Title: NAP1L1 (Nucleosome assembly protein 1 like 1), Chlorocebus sabaeus

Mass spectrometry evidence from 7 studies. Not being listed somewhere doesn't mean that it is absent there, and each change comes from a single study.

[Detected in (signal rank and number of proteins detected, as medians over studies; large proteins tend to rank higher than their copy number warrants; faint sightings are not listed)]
- COS-7 cells	no. 170 of 7900 (1 study)
- Vero E6 cells (Chlorocebus sabaeus with Severe acute respiratory syndrome coronavirus 2)	no. 270 of 2900 (6 studies, 77 to 2000)
- Vero E6 cells	no. 1700 of 5100 (2 studies, 1500 to 1900)